nupC (Nucleoside permease NupC), Bacillus subtilis [P39141]

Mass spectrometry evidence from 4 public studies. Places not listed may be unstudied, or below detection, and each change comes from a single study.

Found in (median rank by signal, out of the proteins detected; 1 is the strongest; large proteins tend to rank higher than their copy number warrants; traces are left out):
- cultured cells; rank 820 of 1700 (3 studies, 450 to 880)

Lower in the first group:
- 3% ethanol (60 min) vs untreated, in Bacillus subtilis PY79 wild-type cells: 2.1x (n=3)
- 20 h vs 8 h of biofilm growth, in pellicle biofilm of Bacillus subtilis NCIB 3610: quantified only in 8 h (n=3)